**VIT_08s0007g05370, Strictosidine synthase conserved region domain-containing protein in Vitis vinifera**

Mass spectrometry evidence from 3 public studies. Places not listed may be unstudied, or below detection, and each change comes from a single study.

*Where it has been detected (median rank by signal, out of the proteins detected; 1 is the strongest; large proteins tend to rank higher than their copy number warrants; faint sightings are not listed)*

  berry skin | #470 of 1000 (1 study)
  berry skin (Vitis vinifera with Vitis labrusca) | #440 of 820 (1 study)
  leaf petiole (Vitis vinifera with Grapevine red blotch virus) | #1000 of 4000 (1 study)
  berry skin (Vitis vinifera with Vitis berlandieri with Vitis riparia) | #510 of 1000 (1 study)
  leaf petiole | #1000 of 3900 (1 study)
  young leaf | #1700 of 2400 (1 study)
  leaf (Vitis vinifera with Grapevine red blotch virus) | #1700 of 2400 (1 study)

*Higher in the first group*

  berry mesocarp of Niagara Rosada grapevine | veraison vs pre-veraison | 2.5x (n=3)
  berry mesocarp of Niagara Rosada grapevine | post-veraison vs pre-veraison | 2.7x (n=3)